**LOC107905348, Pyruvate kinase, Gossypium hirsutum**

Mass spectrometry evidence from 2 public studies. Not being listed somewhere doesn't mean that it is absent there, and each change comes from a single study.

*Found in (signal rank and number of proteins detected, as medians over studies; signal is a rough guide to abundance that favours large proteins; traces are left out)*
• mature pollen  rank 490 of 4400 (1 study)
• pollen  rank 440 of 810 (1 study)
• pollen, binucleate microspore stage  rank 1200 of 4500 (1 study)
• anther  rank 1100 of 3100 (1 study)
• pollen, uninucleate microspore stage  rank 1800 of 4400 (1 study)
• pollen, tetrad stage  rank 2100 of 4400 (1 study)